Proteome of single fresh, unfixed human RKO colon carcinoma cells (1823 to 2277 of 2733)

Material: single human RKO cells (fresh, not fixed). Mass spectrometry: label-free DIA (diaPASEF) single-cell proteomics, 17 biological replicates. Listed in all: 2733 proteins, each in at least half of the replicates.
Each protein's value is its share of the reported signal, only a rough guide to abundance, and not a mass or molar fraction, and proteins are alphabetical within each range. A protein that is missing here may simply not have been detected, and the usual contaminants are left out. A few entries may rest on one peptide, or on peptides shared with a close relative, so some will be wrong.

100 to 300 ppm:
gene name	protein
CNPY2	Protein canopy homolog 2
CPSF1	Cleavage and polyadenylation specificity factor subunit 1
CTNND1	Catenin delta-1
CYFIP2	Cytoplasmic FMR1-interacting protein 2
DPYSL2	Dihydropyrimidinase-related protein 2
DTD1	D-aminoacyl-tRNA deacylase 1
FLYWCH2	FLYWCH family member 2
GTF3C4	General transcription factor 3C polypeptide 4
HCFC1	Host cell factor 1
ICAM1	Intercellular adhesion molecule 1
MAP2K2	Dual specificity mitogen-activated protein kinase kinase 2
NANS	N-acetylneuraminate-9-phosphate synthase
PEPD	Xaa-Pro dipeptidase
POLR2H	DNA-directed RNA polymerases I, II, and III subunit RPABC3
PTBP3	Polypyrimidine tract-binding protein 3
RAB21	Ras-related protein Rab-21
RIN1	Ras and Rab interactor 1
RPS6KA1	Ribosomal protein S6 kinase alpha-1
RTCA	RNA 3'-terminal phosphate cyclase
SEC31A	Protein transport protein Sec31A
SETD3	Actin-histidine N-methyltransferase
SMURF2	E3 ubiquitin-protein ligase SMURF2
TFAM	Transcription factor A, mitochondrial
TXNRD1	Thioredoxin reductase 1, cytoplasmic
UBE3A	Ubiquitin-protein ligase E3A
VASP	Vasodilator-stimulated phosphoprotein

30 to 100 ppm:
symbol	protein name
AARS2	Alanine--tRNA ligase, mitochondrial
ABCF1	ATP-binding cassette sub-family F member 1
ABCF3	ATP-binding cassette sub-family F member 3
ABR	Active breakpoint cluster region-related protein
ACAD9	Complex I assembly factor ACAD9, mitochondrial
ACO1	Cytoplasmic aconitate hydratase
ACO2	Aconitate hydratase, mitochondrial
ADISSP	Adipose-secreted signaling protein
ADSL	Adenylosuccinate lyase
ADSS2	Adenylosuccinate synthetase isozyme 2
AGK	Acylglycerol kinase, mitochondrial
AHCYL1	S-adenosylhomocysteine hydrolase-like protein 1
AIFM1	Apoptosis-inducing factor 1, mitochondrial
AK6	Adenylate kinase isoenzyme 6
AKR1E2	1,5-anhydro-D-fructose reductase
AKR7A2	Aflatoxin B1 aldehyde reductase member 2
ALDOC	Fructose-bisphosphate aldolase C
ANAPC1	Anaphase-promoting complex subunit 1
AP1S1	AP-1 complex subunit sigma-1A
AP2A1	AP-2 complex subunit alpha-1
AP3M1	AP-3 complex subunit mu-1
AQR	RNA helicase aquarius
ARAF	Serine/threonine-protein kinase A-Raf
ARFIP1	Arfaptin-1
ARHGEF7	Rho guanine nucleotide exchange factor 7
ARL6IP5	PRA1 family protein 3
ASCC3	Activating signal cointegrator 1 complex subunit 3
ASF1A	Histone chaperone ASF1A
ASMTL	Probable bifunctional dTTP/UTP pyrophosphatase/methyltransferase protein
ATAD2	ATPase family AAA domain-containing protein 2
ATG7	Ubiquitin-like modifier-activating enzyme ATG7
ATP5IF1	ATPase inhibitor, mitochondrial
ATP6V1D	V-type proton ATPase subunit D
ATP6V1H	V-type proton ATPase subunit H
ATXN10	Ataxin-10
BAIAP2L1	BAR/IMD domain-containing adapter protein 2-like 1
BAX	Apoptosis regulator BAX
BICD2	Protein bicaudal D homolog 2
BLVRB	Flavin reductase (NADPH)
BORCS5	BLOC-1-related complex subunit 5
BRD4	Bromodomain-containing protein 4
C2CD2	C2 domain-containing protein 2
CAB39	Calcium-binding protein 39
CAPZA1	F-actin-capping protein subunit alpha-1
CARM1	Histone-arginine methyltransferase CARM1
CAST	Calpastatin
CCS	Copper chaperone for superoxide dismutase
CCZ1B/CCZ1	Vacuolar fusion protein CCZ1 homolog B
CD151	CD151 antigen
CDC27	Cell division cycle protein 27 homolog
CDCP1	CUB domain-containing protein 1
CDK5	Cyclin-dependent kinase 5
CDK7	Cyclin-dependent kinase 7
CDKN2AIP	CDKN2A-interacting protein
CEBPZ	CCAAT/enhancer-binding protein zeta
CHAMP1	Chromosome alignment-maintaining phosphoprotein 1
CHD1L	Chromodomain-helicase-DNA-binding protein 1-like
CHLSN	Protein cholesin
CHTOP	Chromatin target of PRMT1 protein
CIAO1	Probable cytosolic iron-sulfur protein assembly protein CIAO1
CKAP4	Cytoskeleton-associated protein 4
CLP1	Polyribonucleotide 5'-hydroxyl-kinase Clp1
CLPB	Mitochondrial disaggregase
CLPP	ATP-dependent Clp protease proteolytic subunit, mitochondrial
CLTB	Clathrin light chain B
CLU	Clusterin
CNOT10	CCR4-NOT transcription complex subunit 10
CNOT9	CCR4-NOT transcription complex subunit 9
COMMD3	COMM domain-containing protein 3
COPS4	COP9 signalosome complex subunit 4
COPS7A	COP9 signalosome complex subunit 7a
CPSF3	Cleavage and polyadenylation specificity factor subunit 3
CRK	Adapter molecule crk
CSNK2A2	Casein kinase II subunit alpha'
CSRP1	Cysteine and glycine-rich protein 1
CTNNA1	Catenin alpha-1
CUL2	Cullin-2
CUL3	Cullin-3
CWC22	Pre-mRNA-splicing factor CWC22 homolog
CYB5A	Cytochrome b5
CYB5B	Cytochrome b5 type B
DBNL	Drebrin-like protein
DCAF1	DDB1- and CUL4-associated factor 1
DCAF7	DDB1- and CUL4-associated factor 7
DCTN1	Dynactin subunit 1
DCTPP1	dCTP pyrophosphatase 1
DDI2	Protein DDI1 homolog 2
DDRGK1	DDRGK domain-containing protein 1
DDX10	Probable ATP-dependent RNA helicase DDX10
DDX20	Probable ATP-dependent RNA helicase DDX20
DDX49	Probable ATP-dependent RNA helicase DDX49
DDX56	Probable ATP-dependent RNA helicase DDX56
DFFA	DNA fragmentation factor subunit alpha
DHFR	Dihydrofolate reductase
DIAPH2	Protein diaphanous homolog 2
DIP2B	Disco-interacting protein 2 homolog B
DNTTIP2	Deoxynucleotidyltransferase terminal-interacting protein 2
DPH1	2-(3-amino-3-carboxypropyl)histidine synthase subunit 1
DPM3	Dolichol-phosphate mannosyltransferase subunit 3
DPP3	Dipeptidyl peptidase 3
DUS3L	tRNA-dihydrouridine(47) synthase [NAD(P)(+)]-like
ECH1	Delta(3,5)-Delta(2,4)-dienoyl-CoA isomerase, mitochondrial
ECI1	Enoyl-CoA delta isomerase 1, mitochondrial
EIF1AD	Probable RNA-binding protein EIF1AD
EIF2AK4	eIF-2-alpha kinase GCN2
EIF2B1	Translation initiation factor eIF2B subunit alpha
EIF2B5	Translation initiation factor eIF2B subunit epsilon
EIF2D	Eukaryotic translation initiation factor 2D
ELP3	Elongator complex protein 3
EMC1	ER membrane protein complex subunit 1
ENSEMBL:ENSBTAP00000032840	taurus) similar to apolipoprotein B, partial
EPPK1	Epiplakin
ERCC3	General transcription and DNA repair factor IIH helicase/translocase subunit XPB
ERI1	3'-5' exoribonuclease 1
ERO1A	ERO1-like protein alpha
EXOSC10	Exosome complex component 10
EXOSC3	Exosome complex component RRP40
EXOSC8	Exosome complex component RRP43
FAM3C	Protein FAM3C
FAM91A1	Protein FAM91A1
FAM98B	Protein FAM98B
FERMT1	Fermitin family homolog 1
FHL3	Four and a half LIM domains protein 3
FIS1	Mitochondrial fission 1 protein
FNTB	Protein farnesyltransferase subunit beta
GABARAPL2	Gamma-aminobutyric acid receptor-associated protein-like 2
GAK	Cyclin-G-associated kinase
GBF1	Golgi-specific brefeldin A-resistance guanine nucleotide exchange factor 1
GCDH	Glutaryl-CoA dehydrogenase, mitochondrial
GCFC2	Intron Large complex component GCFC2
GEMIN7	Gem-associated protein 7
GET4	Golgi to ER traffic protein 4 homolog
GFM1	Elongation factor G, mitochondrial
GIT1	ARF GTPase-activating protein GIT1
GLTP	Glycolipid transfer protein
GMPPB	Mannose-1-phosphate guanylyltransferase catalytic subunit beta
GNA13	Guanine nucleotide-binding protein subunit alpha-13
GNAI3	Guanine nucleotide-binding protein G(i) subunit alpha-3
GNE	Bifunctional UDP-N-acetylglucosamine 2-epimerase/N-acetylmannosamine kinase
GNL3L	Guanine nucleotide-binding protein-like 3-like protein
GSK3A	Glycogen synthase kinase-3 alpha
GSR	Glutathione reductase, mitochondrial
GSTK1	Glutathione S-transferase kappa 1
GSTM3	Glutathione S-transferase Mu 3
GTF2A1	Transcription initiation factor IIA subunit 1
GTF2E1	General transcription factor IIE subunit 1
GTF2E2	Transcription initiation factor IIE subunit beta
GTF3C1	General transcription factor 3C polypeptide 1
GYS1	Glycogen [starch] synthase, muscle
HBS1L	HBS1-like protein
HDGFL2	Hepatoma-derived growth factor-related protein 2
HEATR1	HEAT repeat-containing protein 1
HIP1	Huntingtin-interacting protein 1
HMGA2	High mobility group protein HMGI-C
HMGN3	High mobility group nucleosome-binding domain-containing protein 3
HMOX1	Heme oxygenase 1
HPDL	4-hydroxyphenylpyruvate dioxygenase-like protein
HSDL2	Hydroxysteroid dehydrogenase-like protein 2
HSP90AB4P	Putative heat shock protein HSP 90-beta 4
IDH3B	Isocitrate dehydrogenase [NAD] subunit beta, mitochondrial
IFIT5	Interferon-induced protein with tetratricopeptide repeats 5
IFRD2	Interferon-related developmental regulator 2
IPO8	Importin-8
ISG15	Ubiquitin-like protein ISG15
ISOC1	Isochorismatase domain-containing protein 1
JMJD6	Bifunctional arginine demethylase and lysyl-hydroxylase JMJD6
JPT2	Jupiter microtubule associated homolog 2
JUN	Transcription factor Jun
KDELR1	ER lumen protein-retaining receptor 1
KPNA6	Importin subunit alpha-7
LAMTOR3	Ragulator complex protein LAMTOR3
LARP4B	La-related protein 4B
LARP7	La-related protein 7
LAS1L	Ribosomal biogenesis protein LAS1L
LDHAL6B	L-lactate dehydrogenase A-like 6B
LGALSL	Galectin-related protein
LIG1	DNA ligase 1
LIG4	DNA ligase 4
LONP1	Lon protease homolog, mitochondrial
LPIN1	Phosphatidate phosphatase LPIN1
LRBA	Lipopolysaccharide-responsive and beige-like anchor protein
LSG1	Large subunit GTPase 1 homolog
LUC7L3	Luc7-like protein 3
LUZP1	Leucine zipper protein 1
MAP4K4	Mitogen-activated protein kinase kinase kinase kinase 4
MAPKAPK3	MAP kinase-activated protein kinase 3
MARCKS	Myristoylated alanine-rich C-kinase substrate
MARCKSL1	MARCKS-related protein
MCCC2	Methylcrotonoyl-CoA carboxylase beta chain, mitochondrial
MED16	Mediator of RNA polymerase II transcription subunit 16
MED17	Mediator of RNA polymerase II transcription subunit 17
MEMO1	Protein MEMO1
METTL1	tRNA (guanine-N(7)-)-methyltransferase
MGST3	Glutathione S-transferase 3, mitochondrial
MICAL1	[F-actin]-monooxygenase MICAL1
MLKL	Mixed lineage kinase domain-like protein
MPG	DNA-3-methyladenine glycosylase
MRPS10	Small ribosomal subunit protein uS10m
MRPS22	Small ribosomal subunit protein mS22
MRPS25	Small ribosomal subunit protein mS25
MRPS31	Small ribosomal subunit protein mS31
MRPS7	Small ribosomal subunit protein uS7m
MT-ND4	NADH-ubiquinone oxidoreductase chain 4
MTMR2	Phosphatidylinositol-3,5-bisphosphate 3-phosphatase MTMR2
MTPN	Myotrophin
MZT2A	Mitotic-spindle organizing protein 2A
NAA30	N-alpha-acetyltransferase 30
NACC1	Nucleus accumbens-associated protein 1
NAF1	H/ACA ribonucleoprotein complex non-core subunit NAF1
NAXE	NAD(P)H-hydrate epimerase
NCAPD2	Condensin complex subunit 1
NCCRP1	F-box only protein 50
NDUFA13	NADH dehydrogenase [ubiquinone] 1 alpha subcomplex subunit 13
NDUFA2	NADH dehydrogenase [ubiquinone] 1 alpha subcomplex subunit 2
NDUFA3	NADH dehydrogenase [ubiquinone] 1 alpha subcomplex subunit 3
NDUFA5	NADH dehydrogenase [ubiquinone] 1 alpha subcomplex subunit 5
NDUFA9	NADH dehydrogenase [ubiquinone] 1 alpha subcomplex subunit 9, mitochondrial
NDUFS3	NADH dehydrogenase [ubiquinone] iron-sulfur protein 3, mitochondrial
NELFA	Negative elongation factor A
NELFCD	Negative elongation factor C/D
NENF	Neudesin
NHLRC2	NHL repeat-containing protein 2
NIT2	Omega-amidase NIT2
NLN	Neurolysin, mitochondrial
NOL6	Nucleolar protein 6
NOM1	Nucleolar MIF4G domain-containing protein 1
NOMO1	BOS complex subunit NOMO1
NRF1	Nuclear respiratory factor 1
NSA2	Ribosome biogenesis protein NSA2 homolog
NSUN6	tRNA (cytosine(72)-C(5))-methyltransferase NSUN6
NUCB1	Nucleobindin-1
NUMA1	Nuclear mitotic apparatus protein 1
NUP133	Nuclear pore complex protein Nup133
NUP160	Nuclear pore complex protein Nup160
NUP210	Nuclear pore membrane glycoprotein 210
NUP98	Nuclear pore complex protein Nup98-Nup96
OGDH	2-oxoglutarate dehydrogenase complex component E1
OGT	UDP-N-acetylglucosamine--peptide N-acetylglucosaminyltransferase 110 kDa subunit
OTUD6B	Deubiquitinase OTUD6B
OXSR1	Serine/threonine-protein kinase OSR1
P2RX4	P2X purinoceptor 4
PACSIN3	Protein kinase C and casein kinase substrate in neurons protein 3
PAK1	Serine/threonine-protein kinase PAK 1
PARG	Poly(ADP-ribose) glycohydrolase
PCK2	Phosphoenolpyruvate carboxykinase [GTP], mitochondrial
PDHB	Pyruvate dehydrogenase E1 component subunit beta, mitochondrial
PDS5B	Sister chromatid cohesion protein PDS5 homolog B
PELP1	Proline-, glutamic acid- and leucine-rich protein 1
PFDN4	Prefoldin subunit 4
PFDN5	Prefoldin subunit 5
PIGR	Polymeric immunoglobulin receptor
PIP4K2A	Phosphatidylinositol 5-phosphate 4-kinase type-2 alpha
PLEK2	Pleckstrin-2
PLEKHF1	Pleckstrin homology domain-containing family F member 1
PLK1	Serine/threonine-protein kinase PLK1
PLOD1	Procollagen-lysine,2-oxoglutarate 5-dioxygenase 1
PLOD3	Multifunctional procollagen lysine hydroxylase and glycosyltransferase LH3
PLS1	Plastin-1
PNKP	Bifunctional polynucleotide phosphatase/kinase
PNO1	RNA-binding protein PNO1
POLA1	DNA polymerase alpha catalytic subunit
POLE4	DNA polymerase epsilon subunit 4
POLR2C	DNA-directed RNA polymerase II subunit RPB3
POP7	Ribonuclease P protein subunit p20
PPCS	Phosphopantothenate--cysteine ligase
PPP1R10	Serine/threonine-protein phosphatase 1 regulatory subunit 10
PPP1R12A	Protein phosphatase 1 regulatory subunit 12A
PPP1R14B	Protein phosphatase 1 regulatory subunit 14B
PPP3CA	Protein phosphatase 3 catalytic subunit alpha
PPP4C	Serine/threonine-protein phosphatase 4 catalytic subunit
PPP6C	Serine/threonine-protein phosphatase 6 catalytic subunit
PPWD1	Peptidylprolyl isomerase domain and WD repeat-containing protein 1
PRKACA	cAMP-dependent protein kinase catalytic subunit alpha
PRKAR1A	cAMP-dependent protein kinase type I-alpha regulatory subunit
PRKCD	Protein kinase C delta type
PRKRA	Interferon-inducible double-stranded RNA-dependent protein kinase activator A
PRP4K	Serine/threonine-protein kinase PRP4 homolog
PRPSAP1	Phosphoribosyl pyrophosphate synthase-associated protein 1
PRRC2B	Protein PRRC2B
PSME4	Proteasome activator complex subunit 4
PTGES2	Prostaglandin E synthase 2
PTK7	Inactive tyrosine-protein kinase 7
PYCR1	Pyrroline-5-carboxylate reductase 1, mitochondrial
PYCR2	Pyrroline-5-carboxylate reductase 2
PYCR3	Pyrroline-5-carboxylate reductase 3
PYGB	Glycogen phosphorylase, brain form
QSOX2	Sulfhydryl oxidase 2
RAB13	Ras-related protein Rab-13
RAB3D	Ras-related protein Rab-3D
RAB3GAP1	Rab3 GTPase-activating protein catalytic subunit
RAB3GAP2	Rab3 GTPase-activating protein non-catalytic subunit
RANBP3	Ran-binding protein 3
RB1	Retinoblastoma-associated protein
RBBP7	Histone-binding protein RBBP7
RBFOX2	RNA binding protein fox-1 homolog 2
RBM12B	RNA-binding protein 12B
RBM15	RNA-binding protein 15
RBM22	Pre-mRNA-splicing factor RBM22
RBM26	RNA-binding protein 26
RBM6	RNA-binding protein 6
RBPJ	Recombining binding protein suppressor of hairless
RCL1	RNA 3'-terminal phosphate cyclase-like protein
REXO4	RNA exonuclease 4
RFC1	Replication factor C subunit 1
RHOT2	Mitochondrial Rho GTPase 2
RIDA	2-iminobutanoate/2-iminopropanoate deaminase
RIF1	Telomere-associated protein RIF1
RIOK2	Serine/threonine-protein kinase RIO2
RIOX1	Ribosomal oxygenase 1
RIOX2	Ribosomal oxygenase 2
RMDN1	Regulator of microtubule dynamics protein 1
RNF20	E3 ubiquitin-protein ligase BRE1A
ROCK2	Rho-associated protein kinase 2
RPP30	Ribonuclease P protein subunit p30
RPP38	Ribonuclease P protein subunit p38
RPUSD2	Pseudouridylate synthase RPUSD2
RRBP1	Ribosome-binding protein 1
SACM1L	Phosphatidylinositol-3-phosphatase SAC1
SAE1	SUMO-activating enzyme subunit 1
SAP30BP	SAP30-binding protein
SART1	U4/U6.U5 tri-snRNP-associated protein 1
SBNO1	Protein strawberry notch homolog 1
SCARB1	Scavenger receptor class B member 1
SDCBP	Syntenin-1
SDHA	Succinate dehydrogenase [ubiquinone] flavoprotein subunit, mitochondrial
SDSL	Serine dehydratase-like
SEC22B	Vesicle-trafficking protein SEC22b
SEC23IP	SEC23-interacting protein
SEC24B	Protein transport protein Sec24B
SEC61G	Protein transport protein Sec61 subunit gamma
SEPTIN10	Septin-10
SERPINE2	Glia-derived nexin
SF3B5	Splicing factor 3B subunit 5
SFXN3	Sideroflexin-3
SIN3A	Paired amphipathic helix protein Sin3a
SLC25A11	Mitochondrial 2-oxoglutarate/malate carrier protein
SLC25A24	Mitochondrial adenyl nucleotide antiporter SLC25A24
SLC29A1	Equilibrative nucleoside transporter 1
SLC2A1	Solute carrier family 2, facilitated glucose transporter member 1
SLC4A1AP	Kanadaptin
SMARCA4	SWI/SNF-related matrix-associated actin-dependent regulator of chromatin subfamily A member 4
SMARCB1	SWI/SNF-related matrix-associated actin-dependent regulator of chromatin subfamily B member 1
SMARCC1	SWI/SNF complex subunit SMARCC1
SMPD4	Sphingomyelin phosphodiesterase 4
SNAP23	Synaptosomal-associated protein 23
SNTB2	Beta-2-syntrophin
SOD1	Superoxide dismutase [Cu-Zn]
SON	Protein SON
SPCS2	Signal peptidase complex subunit 2
SPRY4	Protein sprouty homolog 4
SPRYD4	SPRY domain-containing protein 4
SPTBN2	Spectrin beta chain, non-erythrocytic 2
SPTLC1	Serine palmitoyltransferase 1
SRP54	Signal recognition particle subunit SRP54
SRP72	Signal recognition particle subunit SRP72
SRPK1	SRSF protein kinase 1
SRRM1	Serine/arginine repetitive matrix protein 1
STAG2	Cohesin subunit SA-2
STAU2	Double-stranded RNA-binding protein Staufen homolog 2
TBC1D13	TBC1 domain family member 13
TBC1D15	TBC1 domain family member 15
TBC1D24	TBC1 domain family member 24
TBK1	Serine/threonine-protein kinase TBK1
TCAF1	TRPM8 channel-associated factor 1
TCF25	Ribosome quality control complex subunit TCF25
TEX10	Testis-expressed protein 10
TFB2M	Dimethyladenosine transferase 2, mitochondrial
TFPI	Tissue factor pathway inhibitor
TGS1	Trimethylguanosine synthase
THOC6	THO complex subunit 6
THUMPD3	tRNA (guanine(6)-N(2))-methyltransferase THUMP3
TIGAR	Fructose-2,6-bisphosphatase TIGAR
TIMM50	Mitochondrial import inner membrane translocase subunit TIM50
TK1	Thymidine kinase, cytosolic
TMCO1	Calcium load-activated calcium channel
TMED5	Transmembrane emp24 domain-containing protein 5
TMEM123	Porimin
TMEM263	Transmembrane protein 263
TMOD3	Tropomodulin-3
TOMM20	Mitochondrial import receptor subunit TOM20 homolog
TOMM6	Mitochondrial import receptor subunit TOM6 homolog
TOR1A	Torsin-1A
TPRKB	EKC/KEOPS complex subunit TPRKB
TRIM32	E3 ubiquitin-protein ligase TRIM32
TRIM56	E3 ubiquitin-protein ligase TRIM56
TRIP13	Pachytene checkpoint protein 2 homolog
TUBGCP2	Gamma-tubulin complex component 2
UBA2	SUMO-activating enzyme subunit 2
UBE2O	(E3-independent) E2 ubiquitin-conjugating enzyme
UBQLN1	Ubiquilin-1
UBXN7	UBX domain-containing protein 7
UGP2	UTP--glucose-1-phosphate uridylyltransferase
UPF3B	Regulator of nonsense transcripts 3B
UQCRC2	Cytochrome b-c1 complex subunit 2, mitochondrial
UROD	Uroporphyrinogen decarboxylase
USP24	Ubiquitin carboxyl-terminal hydrolase 24
USP27X/USP22	Ubiquitin carboxyl-terminal hydrolase 27
USP36	Ubiquitin carboxyl-terminal hydrolase 36
USP39	Ubiquitin carboxyl-terminal hydrolase 39
USP9X	Ubiquitin carboxyl-terminal hydrolase 9X
UTP20	Small subunit processome component 20 homolog
UTP3	Something about silencing protein 10
UTP4	U3 small nucleolar RNA-associated protein 4 homolog
VAC14	Protein VAC14 homolog
VAV2	Guanine nucleotide exchange factor VAV2
VPS16	Vacuolar protein sorting-associated protein 16 homolog
VPS28	Vacuolar protein sorting-associated protein 28 homolog
VPS53	Vacuolar protein sorting-associated protein 53 homolog
WARS1	Tryptophan--tRNA ligase, cytoplasmic
WASHC5	WASH complex subunit 5
WDR12	Ribosome biogenesis protein WDR12
WDR3	WD repeat-containing protein 3
WDR33	pre-mRNA 3' end processing protein WDR33
WDR36	WD repeat-containing protein 36
WDR45	WD repeat domain phosphoinositide-interacting protein 4
WDR48	WD repeat-containing protein 48
WDR6	tRNA (34-2'-O)-methyltransferase regulator WDR6
XAB2	Pre-mRNA-splicing factor SYF1
XPNPEP3	Xaa-Pro aminopeptidase 3
XPO7	Exportin-7
XRCC4	DNA repair protein XRCC4
XRN2	5'-3' exoribonuclease 2
YIPF4	Protein YIPF4
YME1L1	ATP-dependent zinc metalloprotease YME1L1
YRDC	Threonylcarbamoyl-AMP synthase
ZC3H11A	Zinc finger CCCH domain-containing protein 11A
ZC3HAV1	Zinc finger CCCH-type antiviral protein 1
ZNF622	Cytoplasmic 60S subunit biogenesis factor ZNF622
ZNHIT2	Zinc finger HIT domain-containing protein 2